# Rapgef1, Rap guanine nucleotide exchange factor 1 in Rattus norvegicus

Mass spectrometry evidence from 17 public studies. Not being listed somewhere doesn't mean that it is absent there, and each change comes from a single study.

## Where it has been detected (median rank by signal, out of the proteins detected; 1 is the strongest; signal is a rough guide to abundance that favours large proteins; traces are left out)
- spinal cord; no. 1600 of 6700 (2 studies, 1400 to 1800)
- INS-1E cells; no. 2200 of 10000 (1 study)
- frontal cortex; no. 1800 of 6700 (1 study)
- nucleus accumbens; no. 2000 of 4600 (1 study)
- cortical neurons; no. 2400 of 4700 (1 study)
- medial prefrontal cortex; no. 2800 of 4500 (1 study)
- neurointermediate lobe of pituitary; no. 3700 of 7400 (2 studies, 3400 to 3900)
- hippocampus; no. 4000 of 8000 (3 studies, 3900 to 4500)
- cerebellum molecular layer; no. 3200 of 5100 (1 study)
- heart; no. 4200 of 6400 (3 studies, 1500 to 4600)
- heart primordium; no. 4700 of 7200 (1 study)
- primitive heart tube; no. 4700 of 7100 (1 study)

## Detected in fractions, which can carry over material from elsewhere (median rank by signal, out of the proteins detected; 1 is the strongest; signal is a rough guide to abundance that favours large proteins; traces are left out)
- INS-1E cells, cytoplasm; no. 1000 of 6800 (1 study)
- frontal cortex, synaptosomes; no. 1900 of 6700 (1 study)

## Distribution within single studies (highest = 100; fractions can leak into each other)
- fractions of INS-1E cells: cytoplasm 100, whole 31, nucleus 7, membranes 4

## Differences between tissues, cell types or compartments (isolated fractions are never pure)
- Rattus norvegicus INS-1E cells | cytoplasm vs total lysate | 2.5× higher (n=3)
- Rattus norvegicus INS-1E cells | membrane fraction vs total lysate | 9.1× lower (n=3)
- Rattus norvegicus INS-1E cells | nucleus vs total lysate | 4.5× lower (n=3)

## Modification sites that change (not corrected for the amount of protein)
- S326 phosphorylation (F1M8L9): differentiated rat L6 myotubes | DNP vs untreated | 5.4× higher (n=4)
- S326 phosphorylation (F1M8L9): differentiated rat L6 myotubes | aripiprazole vs untreated | 3.8× higher (n=4)
- S329 phosphorylation (F1M8L9): differentiated rat L6 myotubes | DNP vs untreated | 3.8× higher (n=4)
- S329 phosphorylation (F1M8L9): differentiated rat L6 myotubes | aripiprazole vs untreated | 3× higher (n=4)
- S360 phosphorylation (F1M8L9): differentiated rat L6 myotubes | aripiprazole vs untreated | 1.7× lower (n=4)
- S473 phosphorylation (F1M8L9): differentiated rat L6 myotubes | aripiprazole vs untreated | 6.1× higher (n=4)
- S809 phosphorylation (F1M8L9): differentiated rat L6 myotubes | hyperosmotic stress vs untreated | 3.8× higher (n=3)